== PP_3089 Type VI secretion system effector, Hcp1 family, Pseudomonas putida ==

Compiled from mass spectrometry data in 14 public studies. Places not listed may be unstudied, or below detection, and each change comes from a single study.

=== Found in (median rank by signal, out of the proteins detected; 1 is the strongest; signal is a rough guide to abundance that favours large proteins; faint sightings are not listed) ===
- cultured cells [rank 120 of 2000 (14 studies, middle half 90 to 200)]

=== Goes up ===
- engineered Pseudomonas putida KT2440 strain 2162 cells; fleQ deletion vs parent strain: 1.6× (n=4)
- cells of engineered Pseudomonas putida KT2440 strains; evolved strain LSM1 vs parental strain JE3692, both in high sugar mixture medium: 3.2× (n=4)
- cells of engineered Pseudomonas putida KT2440 strains; high sugar mixture vs glucose minimal medium, evolved strain LSM1: 2.7× (n=4)
- Pseudomonas putida KT2440 engineered strain 2595; 24 h vs 8 h in deepwell plates: 2.4× (n=3)
- Pseudomonas putida KT2440 engineered strain 2595; 48 h vs 8 h in deepwell plates: 3× (n=3)
- Pseudomonas putida KT2440 engineered strain 2595; 48 h vs 8 h in tubes: 1.6× (n=3)
- Pseudomonas putida KT2440 cultures; CRISPRi of PP_0226, PP_0597, PP_4678 vs control strain: 1.6× (n=3)
- Pseudomonas putida KT2440 isoprenol-producing CRISPRi strains; CRISPRi of PP_0812, PP_0815 vs control strain: 1.8× (n=3)
- Pseudomonas putida KT2440 isoprenol-producing CRISPRi strains; CRISPRi of PP_0813, PP_0814, PP_1769 vs control strain: 2.1× (n=3)

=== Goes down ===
- engineered Pseudomonas putida KT2440 strain 2162 cells; gacA deletion vs parent strain: 8.1× (n=4)
- cells of engineered Pseudomonas putida KT2440 strains; evolved strain LSM1 vs parental strain JE3692, both in glucose minimal medium: 1.5× (n=4)
- Pseudomonas putida KT2440 CRISPRi strains engineered for isoprenol production; CRISPRi PP_0751+PP_1317 vs control strain: 1.6× (n=3)
- genome-reduced Pseudomonas putida KT2440 SEM1.4 cells grown on acetate minimal medium; acetate-evolved clone vs parental strain, both grown in 100 mM acetate: 5× (n=4)
- genome-reduced Pseudomonas putida KT2440 SEM1.4 cells grown on acetate minimal medium; gacA E197K and fabB L77P double mutant vs parental strain, both grown in 100 mM acetate: 4× (n=4)